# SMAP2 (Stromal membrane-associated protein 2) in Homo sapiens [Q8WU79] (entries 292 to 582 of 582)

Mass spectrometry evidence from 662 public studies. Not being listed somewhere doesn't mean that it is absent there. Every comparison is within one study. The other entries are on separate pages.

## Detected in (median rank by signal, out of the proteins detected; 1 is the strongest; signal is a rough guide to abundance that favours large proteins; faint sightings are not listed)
• transplanted colon organoids — no. 3000 of 4700 (1 study)
• OECM-1 cells — no. 3600 of 6700 (1 study)
• colorectal tumor — no. 3900 of 8000 (2 studies, 3700 to 4200)
• A375R cells — no. 3300 of 5600 (1 study)
• skull bone marrow — no. 2900 of 4300 (1 study)
• soleus muscle — no. 3400 of 5800 (1 study)
• aortic smooth muscle cells — no. 3200 of 5300 (1 study)
• IGROV1 cells — no. 3200 of 5200 (1 study)
• renal proximal tubular epithelial cells — no. 3900 of 7500 (1 study)
• pancreatic stroma — no. 3300 of 5300 (1 study)
• SK-N-BE(2)-C cells — no. 3100 of 4700 (1 study)
• T-REx-293 cells — no. 4200 of 8900 (1 study)
• renal proximal tubular epithelial cells (Homo sapiens with BK polyomavirus) — no. 3900 of 7500 (1 study)
• iPSC-derived cortical neurons — no. 3300 of 5500 (2 studies, 2800 to 3800)
• SH-SY5Y cells — no. 4000 of 8000 (10 studies, middle half 3400 to 4400)
• NCI-H2030 cells — no. 3500 of 6200 (1 study)
• dermal fibroblasts — no. 3400 of 5800 (6 studies, 1900 to 3800)
• embryonic stem cells — no. 4300 of 9200 (2 studies, 2900 to 5700)
• Huh7 cells (Homo sapiens with MERS coronavirus) — no. 3700 of 6900 (1 study)
• WM239A cells — no. 3800 of 7200 (1 study)
• bone marrow mesenchymal stem cells — no. 3400 of 5500 (2 studies, 2600 to 4100)
• HFFF-TERT fibroblasts (Homo sapiens with Human betaherpesvirus 5) — no. 3800 of 7000 (2 studies, 3300 to 4300)
• T47D cells — no. 3500 of 5900 (3 studies, 2000 to 4100)
• cardiac organoids — no. 3700 of 6600 (1 study)
• breast — no. 3700 of 6600 (2 studies, 3400 to 4000)
• jejunal enterocytes — no. 3600 of 6200 (1 study)
• HUVEC-CS cells — no. 3500 of 5900 (1 study)
• SNU-C5 cells — no. 4100 of 8000 (1 study)
• SNU-C5 cells (Homo sapiens with Escherichia coli) — no. 4300 of 9100 (1 study)
• craniopharyngioma — no. 3300 of 5300 (1 study)
• cerebral organoids — no. 3900 of 7200 (4 studies, 2300 to 4600)
• HaCaT cells (Homo sapiens with Human alphaherpesvirus 1) — no. 3500 of 5800 (1 study)
• endothelial colony forming cells — no. 4200 of 8300 (1 study)
• EBC-1 cells — no. 3800 of 7100 (1 study)
• patient-derived tumoroids — no. 3700 of 6600 (1 study)
• K029A cells — no. 3600 of 6300 (1 study)
• peripheral blood AML blasts — no. 3400 of 5500 (1 study)
• MIA PaCa-2 cells — no. 3800 of 6800 (5 studies, 2200 to 4300)
• QBI-293 cells — no. 3900 of 7000 (1 study)
• SK-MEL-239 cells — no. 3200 of 4700 (1 study)
• bronchoalveolar lavage fluid — no. 3100 of 4600 (1 study)
• liver endothelial cells — no. 4300 of 8400 (1 study)
• NIH:OVCAR-3 cells — no. 3300 of 4900 (1 study)
• pancreatic cancer cells — no. 3900 of 7000 (2 studies, 3900 to 4000)
• cultured breast cell line — no. 3900 of 6900 (1 study)
• GAMG cells — no. 3900 of 7000 (2 studies, 3800 to 4000)
• neural stem cells — no. 4300 of 8400 (2 studies, 4100 to 4500)
• mammary xenograft tumor (Homo sapiens with Mus musculus) — no. 4200 of 8100 (1 study)
• JHOC-5 cells — no. 3900 of 6900 (2 studies, 3000 to 4800)
• UM-UC-3 cells — no. 3400 of 5200 (1 study)
• germinal vesicle oocytes — no. 3700 of 6000 (1 study)
• cortical organoids — no. 3700 of 6100 (1 study)
• LS174T cells — no. 3700 of 6000 (1 study)
• fibroblasts (Homo sapiens with human cytomegalovirus) — no. 3900 of 6600 (1 study)
• U2OS cells — no. 4200 of 7600 (7 studies, 3500 to 5100)
• brain organoids (Homo sapiens with Oropouche virus) — no. 3500 of 5200 (1 study)
• pericytes (Homo sapiens with Severe acute respiratory syndrome coronavirus 2) — no. 3900 of 6500 (1 study)
• left ventricle — no. 3900 of 6700 (2 studies, 3200 to 4600)
• HT-1080 cells — no. 4500 of 8500 (2 studies, 4200 to 4700)
• colon mucosa — no. 3400 of 4900 (1 study)
• SK-OV-3 cells — no. 3400 of 4900 (1 study)
• SNU-423 cells — no. 4000 of 6600 (1 study)
• pericytes (Homo sapiens with Human immunodeficiency virus 1 with Severe acute respiratory syndrome coronavirus 2) — no. 3900 of 6500 (1 study)
• MCF7 and T47D cells — no. 4200 of 7400 (1 study)
• MCF10A cells — no. 4200 of 7300 (4 studies, 3900 to 4400)
• OVCAR-8 cells — no. 4000 of 6600 (1 study)
• HFFF2 cells — no. 4000 of 6700 (1 study)
• osteosarcoma cells — no. 4200 of 7100 (1 study)
• DU145 cells — no. 3800 of 6000 (1 study)
• kidney tubulointerstitium — no. 4100 of 6800 (1 study)
• granulosa cells — no. 3800 of 5700 (1 study)
• pericytes — no. 4000 of 6500 (1 study)
• MAST109 cells — no. 4700 of 8700 (1 study)
• foreskin fibroblasts — no. 4200 of 7200 (1 study)
• kidney cortex — no. 3900 of 6200 (1 study)
• lentoid bodies — no. 4700 of 8700 (1 study)
• aortic endothelial cells — no. 4700 of 8600 (1 study)
• trophectoderm-like cells — no. 4700 of 8600 (1 study)
• NCI-H1975 cells — no. 4500 of 7900 (1 study)
• SK-MEL-147 cells — no. 4500 of 8000 (1 study)
• A-498 cells — no. 4300 of 7400 (1 study)
• NCI-H1568 cells — no. 4300 of 7200 (1 study)
• ovarian tumor — no. 4300 of 7300 (3 studies, 4200 to 4500)
• HL-60 cells — no. 3800 of 5700 (1 study)
• synovial fibroblasts — no. 3900 of 6000 (1 study)
• kidney tubular epithelial cells — no. 4900 of 9200 (1 study)
• jejunal enteroids — no. 4200 of 6700 (1 study)
• articular chondrocytes — no. 4300 of 7200 (1 study)
• KM12 cells — no. 4200 of 6700 (1 study)
• ARPE-19 cells — no. 4200 of 6600 (2 studies, 3400 to 4900)
• KCNR cells — no. 4800 of 8700 (1 study)
• lung endothelial cells — no. 4700 of 8500 (1 study)
• A431 cells — no. 4600 of 7900 (1 study)
• MEL202 R625G-DEG cells — no. 4600 of 7900 (1 study)
• iPSC-derived retinal pigment epithelium — no. 4500 of 7600 (1 study)
• brain endothelial cells — no. 4700 of 8500 (1 study)
• SaOS-2 cells — no. 4300 of 7000 (1 study)
• HCT116 cells — no. 4800 of 8700 (5 studies, 3000 to 5500)
• organotypic epidermis — no. 4200 of 6700 (1 study)
• Huh7 cells (Homo sapiens with Severe acute respiratory syndrome coronavirus 2) — no. 4500 of 7600 (1 study)
• kidney — no. 4200 of 6400 (1 study)
• A549 cells — no. 4600 of 7700 (10 studies, middle half 4300 to 5200)
• 293T cells — no. 4600 of 7600 (1 study)
• cancer cell lines — no. 4400 of 6900 (2 studies, 4200 to 4600)
• 293T cells (Homo sapiens with Severe acute respiratory syndrome coronavirus 2) — no. 4600 of 7600 (1 study)
• LX-2 cells — no. 4500 of 7300 (2 studies, 4400 to 4700)
• cardiac endothelial cells — no. 4900 of 8400 (1 study)
• embryoid bodies — no. 4600 of 7200 (1 study)
• DLD-1 cells — no. 5100 of 8900 (3 studies, 3500 to 5700)
• Hep3B2.1-7 cells — no. 4400 of 6600 (1 study)
• cholangiocytes — no. 4700 of 7500 (1 study)
• kidney endothelial cells — no. 5000 of 8500 (1 study)
• Calu-3 cells (Homo sapiens with Severe acute respiratory syndrome coronavirus 2) — no. 4700 of 7500 (2 studies, 4300 to 5200)
• Mast97 cells — no. 5100 of 8700 (1 study)
• osteoblasts — no. 4600 of 7100 (1 study)
• iPSC-derived midbrain progenitor cells — no. 4500 of 6700 (1 study)
• induced pluripotent stem cells — no. 4900 of 7900 (4 studies, 4300 to 6500)
• fibroblasts (Homo sapiens with Human betaherpesvirus 5) — no. 4600 of 6900 (1 study)
• SW480 cells — no. 4900 of 7900 (5 studies, 2900 to 5300)
• blood outgrowth endothelial cells — no. 5100 of 8300 (1 study)
• HMC3 cells — no. 5100 of 8200 (1 study)
• HFFF2 cells (Homo sapiens with Human betaherpesvirus 5) — no. 4600 of 6800 (1 study)
• iPSC-derived cardiomyocytes — no. 5300 of 8800 (2 studies, 3800 to 6800)
• HT-29 cells — no. 5400 of 9100 (3 studies, 3000 to 5500)
• HUVEC — no. 5400 of 8900 (2 studies, 5000 to 5800)
• D283 Med cells — no. 5600 of 9600 (1 study)
• gastric cancer cell lines — no. 5000 of 7500 (1 study)
• cultured cancer cells — no. 5300 of 8300 (1 study)
• HaCaT cells — no. 5400 of 8400 (3 studies, 3400 to 5600)

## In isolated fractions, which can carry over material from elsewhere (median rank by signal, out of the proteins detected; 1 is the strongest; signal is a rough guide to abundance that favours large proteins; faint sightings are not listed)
• THP-1 macrophages, lipid droplets — no. 220 of 1600 (1 study)
• K562 cells, lysosomal insoluble fraction — no. 580 of 3600 (1 study)
• frontal cortex, sarkosyl-insoluble fraction — no. 460 of 2100 (1 study)
• angular gyrus, sarkosyl-insoluble fraction — no. 1600 of 7500 (1 study)
• fibroblasts, cytosol (Homo sapiens with Murine respirovirus) — no. 1800 of 5900 (1 study)
• IMR-90 cells, soluble fraction — no. 2000 of 7100 (1 study)
• engineered vascular tissue, ECM-enriched extract (guanidine) — no. 2200 of 7800 (1 study)
• engineered vascular tissue, soluble extract — no. 2400 of 8100 (1 study)

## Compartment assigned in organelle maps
• cytosol — NCI-H1568 cells, SGBS preadipocytes

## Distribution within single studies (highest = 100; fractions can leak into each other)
• haematopoietic and lymphoid cancer cell lines 100, prostate cancer cell lines 46, stomach cancer cell lines 31, skin cancer cell lines 31, down to biliary tract cancer cell lines 10
• MDA-MB-157 cells 100, HCC1419 cells 83, MCF7 cells 56, T47D cells 54, down to HCC1143 cells 40
• Kupffer cells 100, hepatic stellate cells 12, liver sinusoidal endothelial cells 8
• RKO cells 100, HT-29 cells 53, induced pluripotent stem cells 19
• foreskin fibroblasts 100, embryoid bodies 38, embryonic stem cells 28
• THP-1 cells 100, SET-2 cells 53, UT-7 cells 52, MV4-11 cells 45, down to ML-2 cells 5
• A375 cells 100, SH-4 cells 86, RPMI-7951 cells 77, SK-MEL-3 cells 64, down to G-361 cells 38
• COG-LL-356h cells 100, CCRF-SB cells 92, TALL-104 cells 91, COG-LL-317 cells 75, down to 697 cells 31
• COR-L24 cells 100, TT cells 14, SU.86.86 cells 1, KYSE-270 cells 1
• SK-N-AS cells 100, HEK293T cells 76, Jurkat cells 76, CAL-33 cells 36
• stromal vascular fraction 100, white adipose tissue 38, adipocytes 12
• Huh7 cells 100, HepG2 cells 86, SNU-387 cells 75, HLE cells 64, down to SNU-182 cells 33
• K562 cells 100, BLM cells 21, MCF7 cells 21, LPS141 cells 19, down to NCI-H2030 cells 8
• PANC-1 cells 100, MIA PaCa-2 cells 57, HPAC cells 24, SW1990 cells 16, down to AsPC-1 cells 11
• Huh7 cells 100, HepG2 cells 86, SNU-387 cells 76, PH5CM-LTb1 cells 69, down to SNU-182 cells 33
• ES-2 cells 100, A2780 cells 68, KURAMOCHI cells 43, CaOV3 cells 43, down to SK-OV-3 cells 31
• fractions of neural stem cells: cytosol 100, whole 85, nucleus 42
• BT-549 cells 100, MDA-MB-231 cells 52, MCF10A cells 4

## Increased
• 22Rv1 prostate cancer cells vs benign RWPE-1 cells, both in MEM [human 22Rv1 prostate cancer cells vs human RWPE-1 benign prostate epithelial cells]: 2x (n=3)
• BT-549 triple-negative breast cancer cells vs non-tumorigenic MCF-10A cells [human BT-549 breast cancer cells vs human MCF-10A breast epithelial cells]: 14x (n=9)
• SARS-CoV-2 infection (24 h) vs mock [human Calu-3 cells]: 1.4x (n=3)
• day 70 vs day 0 of differentiation [human cerebral organoids derived from stem cells]: 1.9x (n=4)
• day 120 vs day 0 of differentiation [human cerebral organoids derived from stem cells]: 2.2x (n=4)
• doxycycline-induced EWSR1-FLI1 knockdown vs untreated [human CHLA-10 Ewing sarcoma cells with doxycycline-inducible EWSR1-FLI1 shRNA]: 1.5x (n=3)
• 48 h after BCR stimulation vs before stimulation [primary chronic lymphocytic leukemia B cells from peripheral blood of patients, cultured ex vivo]: 1.5x (n=6)
• cortical organoids (IDMA medium) vs undifferentiated iPSCs [10-week cortical organoids differentiated from human induced pluripotent stem cells vs human induced pluripotent stem cells (UCLiOO017-A-1 line)]: quantified only in IDMA organoid (n=3)
• cortical organoids (BrainPhys medium) vs undifferentiated iPSCs [10-week cortical organoids differentiated from human induced pluripotent stem cells vs human induced pluripotent stem cells (UCLiOO017-A-1 line)]: quantified only in BrainPhys organoid (n=3)
• embryoid bodies vs iPSCs [embryoid bodies differentiated from human hi12 iPSCs vs human hi12 induced pluripotent stem cells]: 1.7x (n=3)
• embryoid body differentiation vs undifferentiated stem cells [embryoid bodies differentiated from human HS980 embryonic stem cells vs human HS980 embryonic stem cells]: 1.3x (n=3)
• 14 days on 3D PDMS scaffolds vs day 0 [CD34-positive hematopoietic stem cells from mobilized peripheral blood of healthy donors, expanded in vitro]: 1.5x (n=4)
• day 1 vs day 0 of neuronal differentiation [H9 human embryonic stem cells differentiating into induced neurons by NGN2 induction]: 1.5x (n=2)
• day 2 vs day 0 of neuronal differentiation [H9 human embryonic stem cells differentiating into induced neurons by NGN2 induction]: 1.9x (n=2)
• day 4 vs day 0 of neuronal differentiation [H9 human embryonic stem cells differentiating into induced neurons by NGN2 induction]: 2.4x (n=2)
• day 6 vs day 0 of neuronal differentiation [H9 human embryonic stem cells differentiating into induced neurons by NGN2 induction]: 2.4x (n=2); this study has 3 more such comparisons
• day 7 of neuronal induction vs undifferentiated iPSCs [human iPSC-derived cells carrying doxycycline-inducible NGN2, cultured feeder-free]: 4.7x (n=3)
• day 14 of neuronal induction vs undifferentiated iPSCs [human iPSC-derived cells carrying doxycycline-inducible NGN2, cultured feeder-free]: 4.5x (n=3)
• day 17 of differentiation vs day 0 [human induced pluripotent stem cells differentiated into keratinocytes in culture]: 1.5x (n=5)
• day 7 of neuronal differentiation vs undifferentiated iPSCs [human KOLF2.1J iPSCs differentiated into neurons in culture]: 1.5x (n=5)
• day 10 of neuronal differentiation vs undifferentiated iPSCs [human KOLF2.1J iPSCs differentiated into neurons in culture]: 2.8x (n=5)
• day 14 of neuronal differentiation vs undifferentiated iPSCs [human KOLF2.1J iPSCs differentiated into neurons in culture]: 3.2x (n=5)
• day 21 of neuronal differentiation vs undifferentiated iPSCs [human KOLF2.1J iPSCs differentiated into neurons in culture]: 3x (n=5)
• day 28 of neuronal differentiation vs undifferentiated iPSCs [human KOLF2.1J iPSCs differentiated into neurons in culture]: 3.9x (n=5)
• day 4 of differentiation vs day 0 iPSCs [human Ff-I01 iPSCs differentiated into hepatocyte-like cells in 2D culture]: 2.7x (n=2)
• day 7 of differentiation vs day 0 iPSCs [human Ff-I01 iPSCs differentiated into hepatocyte-like cells in 2D culture]: 1.8x (n=3)
• day 21 of differentiation vs day 0 iPSCs [human Ff-I01 iPSCs differentiated into hepatocyte-like cells in 2D culture]: 2.2x (n=3)
• chronic BRAF-inhibitor resistant vs parental, both DMSO-treated [human K029A melanoma cells]: 1.3x (n=3)
• LNCaP prostate cancer cells vs benign RWPE-1 cells, both in MEM [human LNCaP prostate cancer cells vs human RWPE-1 benign prostate epithelial cells]: 4.1x (n=3)
• day 15 of differentiation vs day 0, wild type [human LUHMES cells differentiated towards neurons in culture]: 2.4x (n=3)
• STARD7 shRNA knockdown vs control shRNA [human MCF7 breast cancer cells]: 1.5x (n=3)
• long-term estrogen-deprived (LTED) vs parental, both serum-starved and unstimulated [human MCF7 breast cancer cells]: 1.8x (n=3)
• long-term estrogen deprivation vs parental regular medium [human MCF7 breast cancer cells]: 1.6x (n=3)
• MDA-MB-231 triple-negative breast cancer cells vs non-tumorigenic MCF-10A cells [human MDA-MB-231 breast cancer cells vs human MCF-10A breast epithelial cells]: 4.2x (n=9)
• radioresistant vs parental (radiosensitive) [human MDA-MB-231 triple-negative breast cancer cells]: 1.5x (n=3)
• dexamethasone vs solvent control [human MM1.S multiple myeloma cells]: 3.8x (n=4)
• dexamethasone plus spironolactone 10 µM vs solvent control [human MM1.S multiple myeloma cells]: 3.6x (n=4)
• day 59 duct-like organoids vs day 13 pancreatic progenitors [pancreatic cells differentiated in vitro from human embryonic stem cell line HUES8]: 1.3x (n=3)
• PC3 prostate cancer cells vs benign RWPE-1 cells, both in MEM [human PC3 prostate cancer cells vs human RWPE-1 benign prostate epithelial cells]: 7.9x (n=3)
• differentiated vs undifferentiated, wild type [human SH-SY5Y neuroblastoma cells]: 2x (n=3)
• abrocitinib 4 weeks vs before treatment, lesional skin [skin tape strips from adults with moderate-to-severe atopic dermatitis, abrocitinib arm]: 1.6x (n=11)
• SW620 vs SW480 cells [human SW620 colorectal adenocarcinoma cells vs human SW480 colorectal adenocarcinoma cells]: 1.7x (n=3)
• TNF plus cycloheximide (24 h) vs before treatment [culture supernatant of human THP-1 cells]: 2.5x (n=4)
• 2% DMSO vs N2B27 medium without DMSO [human naive pluripotent stem cells differentiated in 2D culture toward trophectoderm]: 1.6x
• temozolomide for 6 days vs untreated [human U251 glioblastoma cells under continuous temozolomide treatment]: 2x (n=5)

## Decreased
• CR-1-31-B (10 nM, 36 h) vs DMSO [human A375 melanoma cells]: 1.7x (n=4)
• EBV infection (2 days) vs uninfected [primary B cells isolated from human peripheral blood and cultured]: 1.7x (n=3)
• EBV infection (4 days) vs uninfected [primary B cells isolated from human peripheral blood and cultured]: 2.2x (n=3)
• EBV infection (7 days) vs uninfected [primary B cells isolated from human peripheral blood and cultured]: 2.5x (n=3)
• EBV infection (14 days) vs uninfected [primary B cells isolated from human peripheral blood and cultured]: 2.7x (n=3)
• EBV infection (28 days) vs uninfected [primary B cells isolated from human peripheral blood and cultured]: 2.8x (n=3)
• adipogenic differentiation (14 days) vs undifferentiated [human bone marrow-derived mesenchymal stromal cells expanded in culture]: 2.7x (n=5)
• c9+FTLD-TDP vs healthy control [brain tissue from human donors]: 2.7x (n=10)
• development group (neonates and infants) vs children and adults [brain microvessels isolated from post-mortem human cortex]: 2.5x (n=10)
• STIL vs FOXJ1-negative epithelium [laser-microdissected epithelial cells from human fallopian tube lesions and high-grade serous carcinoma]: 2.1x (n=8)
• Alzheimer's disease (Braak 4-6) vs non-demented controls (Braak 0-3) [frontal cortex tissue homogenates from human donors]: 1.7x (n=30)
• cerebral amyloid angiopathy vs non-demented controls (Braak 0-3) [frontal cortex tissue homogenates from human donors]: 2.2x (n=5)
• TGFB1 (10 ng/mL, 48 h) vs untreated [human HCCLM3 hepatocellular carcinoma cells]: quantified only in untreated (n=3)
• indisulam (24 h) vs DMSO [human HCT116 cells]: 2.2x (n=6)
• HCMV infection (48 h) vs mock, in ZAP knockout cells [human HFF-1 foreskin fibroblasts]: 1.6x (n=4)
• MVA infection with cytosine arabinoside (18 h) vs mock-infected [human HFFF-TERT telomerase-immortalised foreskin fibroblasts]: 1.3x (n=2)
• Torin2 (24 h) vs DMSO [human HMC3 microglial cells]: 1.7x (n=3)
• dengue virus 2 infection vs mock, in empty-vector control cells [human Huh7.5 hepatoma cells transduced with lentivirus]: 2.4x (n=5)
• iPSC 201B7 vs parental dermal fibroblasts [human induced pluripotent stem cells 201B7 vs human dermal fibroblasts HDF1388 in culture]: 4.3x (n=3)
• apical-out suspension culture vs Matrigel culture, both in differentiation medium for 6 days [human jejunal enteroids derived from adult stem cells]: 3.5x (n=4)
• imatinib-resistant ImR vs parental K562, both drug-free [human K562 chronic myeloid leukemia cells and their imatinib-resistant derivative ImR]: 2.2x (n=4)
• LIN28A overexpression vs empty vector [human K562 cells stably transduced with a lentiviral vector]: 1.4x (n=3)
• differentiation day 1 (24 h) vs proliferating myoblasts (day -1) [immortalized human KM155C25 skeletal muscle satellite cells]: 1.4x (n=3)
• differentiation day 2 (48 h) vs proliferating myoblasts (day -1) [immortalized human KM155C25 skeletal muscle satellite cells]: 1.6x (n=3)
• differentiation day 3 (72 h) vs proliferating myoblasts (day -1) [immortalized human KM155C25 skeletal muscle satellite cells]: 1.6x (n=3)
• differentiation day 4 (96 h) vs proliferating myoblasts (day -1) [immortalized human KM155C25 skeletal muscle satellite cells]: 1.6x (n=3)
• co-culture with neural progenitor cells vs spheroids alone [human MCF-7 breast cancer cells FACS-sorted from 3D spheroids]: 1.6x (n=4)
• palbociclib (7 days) vs DMSO, in serum-containing medium [human MDA-MB-231 breast cancer cells]: 1.3x (n=2)
• palbociclib (7 days) vs DMSO [serum-free culture medium of human MDA-MB-231 breast cancer cells]: 1.6x (n=3)
• day 10 vs day 1 of differentiation, without IGF1 [primary human myotubes differentiated in culture from skeletal muscle myoblasts in serum-free medium]: 2x (n=4)
• day 10 vs day 1 of differentiation, with IGF1 [primary human myotubes differentiated in culture from skeletal muscle myoblasts in serum-free medium]: 2x (n=4)
• DOT1L inhibitor plus EZH2 inhibitor vs DMSO [human OCI-Ly8 diffuse large B cell lymphoma cells]: 1.5x (n=4)
• long-term zinc treatment vs untreated [human PC-3 prostate cancer cells]: 2.8x (n=3)
• compound T (48 h) vs DMSO [human PC3 cells]: 1.6x (n=3)
• day 8 vs day 0 of neuronal induction, 2D culture [human ReNcell neural stem cells differentiated into neurons]: 1.5x (n=2)
• day 3 vs day 0 of neuronal induction, 3D culture [human ReNcell neural stem cells differentiated into neurons]: 1.5x (n=2)
• day 8 vs day 0 of neuronal induction, 3D culture [human ReNcell neural stem cells differentiated into neurons]: 1.7x (n=2)
• day 18 vs day 0 of neuronal induction, 3D culture [human ReNcell neural stem cells differentiated into neurons]: 2x (n=2)
• 10 µM TBBPA vs DMSO (8 days) [in vitro differentiated human SGBS adipocytes]: 2.1x (n=4)
• MZ1-resistant vs parental [human SUM159 breast cancer cells]: 1.7x (n=4)
• acidic pH 6.4 vs pH 7.4, both in hypoxia [human SW1222 colorectal cancer cells]: 1.5x (n=3)
• MVA infection (12 h) vs mock-infected (12 h) [PMA-differentiated human THP-1 macrophages]: 2x (n=2)
• MVA infection with cytosine arabinoside (12 h) vs mock-infected (12 h) [PMA-differentiated human THP-1 macrophages]: 1.9x (n=2)

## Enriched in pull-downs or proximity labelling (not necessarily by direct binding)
• modified AMANZI A RNA pull-down vs sense control RNA pull-down [RNA pull-downs from nuclear extract of human cultured cells]: 2.1x (n=3)
• biotin labeling vs no biotin, both after bafilomycin A1 pretreatment [streptavidin pull-downs from human cells expressing miniTurbo-OPTN-GFP]: 4.2x (n=4)
• Kir2.1 Δ314-315 mutant BioID vs transmembrane control BioID [BirA*-FLAG bait BioID streptavidin pull-downs from human Flp-In T-REx 293 cells]: 2.8x (n=3)
• anti-SSBP1 antibody vs control IgG [antibody-guided proximity-labeling pull-downs from human HEK293T cells]: 4.9x (n=3)
• anti-TOMM20 antibody vs control IgG [antibody-guided proximity-labeling pull-downs from human HEK293T cells]: 5.6x (n=3)
• BioID-Myc-EYA4 pull-down vs BioID-Myc alone [streptavidin pull-downs of biotinylated proteins from human HEK293T cells expressing BioID-Myc constructs]: 2.6x (n=4)
• TurboID::SQSTM1 pull-down vs TurboID alone [streptavidin pull-downs of biotinylated proteins from human HEK-293T cells transduced with lentiviral constructs]: 12x (n=4)
• IFNAR1-TurboID vs Lyn11-GFP-TurboID, both with IFN-α2 for 20 min [streptavidin pull-downs of biotinylated proteins from human MRC-5/hTERT lung fibroblasts expressing TurboID fusions]: quantified only in IFNAR1 20 min (n=3)
• IFNAR1-TurboID vs Lyn11-GFP-TurboID, both with IFN-α2 for 60 min [streptavidin pull-downs of biotinylated proteins from human MRC-5/hTERT lung fibroblasts expressing TurboID fusions]: quantified only in IFNAR1 60 min (n=3)
• 1 µM XO44 probe vs no probe (DMSO only) [XO44 probe pull-downs from human MV4-11 cells]: quantified only in Probe only (n=2)
• G3BP1-APEX vs NES-APEX pull-down, both with QUMA-1 and arsenate stress [streptavidin pull-downs of APEX-biotinylated proteins from tetracycline-induced human U2OS cells under sodium arsenate stress]: 2.1x (n=4)
• MX2-TurboID fusion vs TurboID released from MX2 (T2A control), no interferon [streptavidin pull-downs of biotinylated proteins from human U87-MG cells expressing doxycycline-induced MX2 constructs with TurboID]: 3.2x (n=4)
• MX2-TurboID fusion vs TurboID released from MX2 (T2A control), both infected with HSV-1 [streptavidin pull-downs of biotinylated proteins from human U87-MG cells expressing doxycycline-induced MX2 constructs with TurboID]: 2.8x (n=4)

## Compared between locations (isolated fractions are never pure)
• primary adipocytes vs stromal vascular fraction [Homo sapiens]: 8.2x lower (n=7)
• immune-enriched vs tumor-enriched cellular neighborhood [archival FFPE triple-negative breast cancer tissue, laser-microdissected cellular neighborhoods]: 2.8x higher (n=4)
• nucleus vs cytosol, resting cells [Homo sapiens CD4+ T cells]: 3.8x lower (n=3)
• membrane/organelle fraction vs cytosol, resting cells [Homo sapiens CD4+ T cells]: 2.5x lower (n=3)
• CD8+ T cells vs B cells [Homo sapiens]: 2.4x lower (n=4)
• cultured fibroblasts vs cultured keratinocytes [Homo sapiens]: 3.2x higher (n=5)
• FOXJ1-positive vs FOXJ1-negative epithelium [laser-microdissected epithelial cells from human fallopian tube lesions and high-grade serous carcinoma]: 2.3x higher (n=25)
• foreskin fibroblasts vs HS980 embryonic stem cells [Homo sapiens]: 3.5x higher (n=3)
• HT-29 cells vs iPSCs [Homo sapiens]: 2.8x higher (n=3)
• hiPS cells vs HEK293 cells, both carrying inducible KRAB-dCas9 [Homo sapiens]: 9.8x lower (n=3)
• low-density vs normal-density neutrophils, both from G-CSF-treated donors [Homo sapiens]: 4x lower (n=6)
• nucleus vs whole cell input [human neural stem cells]: 1.8x lower (n=4)
• nucleus vs cytosol [human neural stem cells]: 2.3x lower (n=4)
• hSYN1::dTomato+ neurons vs SOX2::EGFP+ progenitors at day 40 [Homo sapiens]: 1.7x higher (n=3)
• hSYN1::dTomato+ neurons vs SOX2::EGFP+ progenitors at day 60 [Homo sapiens]: 1.6x higher (n=3)
• hSYN1::dTomato+ neurons vs SOX2::EGFP+ progenitors at day 90 [Homo sapiens]: 1.5x higher (n=3)
• hSYN1::dTomato+ neurons vs SOX2::EGFP+ progenitors at day 120 [Homo sapiens]: 1.4x higher (n=3)
• PC3 vs 22RV1 cells, both vehicle controls in full medium [Homo sapiens]: 2.6x higher (n=2)
• RKO cells vs iPSCs [Homo sapiens]: 5.1x higher (n=3)
• subacromial bursa vs supraspinatus tendon [Homo sapiens]: 1.6x higher (n=7)
• fibroblast-like synoviocytes vs mesenchymal stromal cells [Homo sapiens]: 1.6x lower (n=5)
• whole adipose tissue vs stromal vascular fraction [Homo sapiens]: 2x lower (n=7)

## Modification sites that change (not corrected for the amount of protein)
• S219 phosphorylation (Q8WU79): 10% serum (10 min) vs untreated [human cardiac myocytes (HCM) in culture]: 2x lower (n=4)
• S219 phosphorylation (Q8WU79): cardiac progenitor cell EVs (30 min) vs PBS [human HMEC-1 microvascular endothelial cells]: 1.6x lower (n=3)
• S219 phosphorylation (Q8WU79): calcium ionophore-derived EVs (30 min) vs PBS [human HMEC-1 microvascular endothelial cells]: 2x lower (n=3)
• S219 phosphorylation (Q8WU79): vvDD-IL2 vaccinia virus infection vs mock [human PANC-1 pancreatic carcinoma cells]: 1.6x lower (n=4)
• S219 phosphorylation (Q8WU79): DYRK1A(WT)-SFB overexpression vs parental [human RPE-1 retinal pigment epithelial cells]: 1.6x lower (n=4)
• S219 phosphorylation (Q8WU79): kinase-dead DYRK1A(K188R)-SFB vs wild-type DYRK1A-SFB overexpression [human RPE-1 retinal pigment epithelial cells]: 2x higher (n=4)
• S219 phosphorylation (Q8WU79): 8 days vs 0 min of differentiation [human pluripotent stem cells differentiating into cerebral organoids]: 1.8x higher (n=4)
• S221 phosphorylation (Q8WU79): 10% serum (10 min) vs untreated [human ML-1 cells]: 2x higher (n=4)
• S225 phosphorylation (Q8WU79): 30 min anti-IgM stimulation vs unstimulated, both with DMSO solvent [human BL-2 Burkitt lymphoma cells]: 2x higher (n=2)
• S231 phosphorylation (Q8WU79): 2 µM rosiglitazone vs solvent control [differentiated human SGBS adipocytes at day 12]: 7.1x higher (n=4)
• S237 phosphorylation (Q8WU79): 10% serum (10 min) vs untreated [human cardiac myocytes (HCM) in culture]: 2.4x lower (n=4)
• S240 phosphorylation (Q8WU79): 10% serum (10 min) vs untreated [human DLD-1 cells]: 1.5x lower (n=4)